# Pseudomonas aeruginosa PA1668 Type IV / VI secretion system DotU domain-containing protein

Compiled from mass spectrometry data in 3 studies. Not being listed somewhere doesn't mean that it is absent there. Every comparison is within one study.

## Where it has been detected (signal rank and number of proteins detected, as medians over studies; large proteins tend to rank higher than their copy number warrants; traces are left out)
  cultured cells: no. 2100 of 3900 (1 study)

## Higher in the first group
  carbenicillin (4 h) vs untreated 4 h control, in Pseudomonas aeruginosa clinical isolate LESB58 grown in cation-adjusted Mueller-Hinton broth: 11-fold (n=4)
  piperacillin (4 h) vs untreated 4 h control, in Pseudomonas aeruginosa clinical isolate LESB58 grown in cation-adjusted Mueller-Hinton broth: 3.6-fold (n=4)

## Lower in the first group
  10 µM D3 vs DMSO, in Pseudomonas aeruginosa PAO1 cells: 1.9-fold (n=4)